# Trypanosoma brucei hypothetical protein, conserved (Tb927.4.1850)

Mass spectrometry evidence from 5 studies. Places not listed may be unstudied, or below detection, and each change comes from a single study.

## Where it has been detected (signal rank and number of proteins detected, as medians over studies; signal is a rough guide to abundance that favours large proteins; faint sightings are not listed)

- bloodstream form — #1100 of 3900 (1 study)
- cultured cells — #1100 of 3700 (4 studies, 750 to 1300)

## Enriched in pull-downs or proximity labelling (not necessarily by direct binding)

- CARP3-BirA* proximity labelling vs control [streptavidin pull-downs from Trypanosoma brucei bloodstream forms]: 2× (n=3)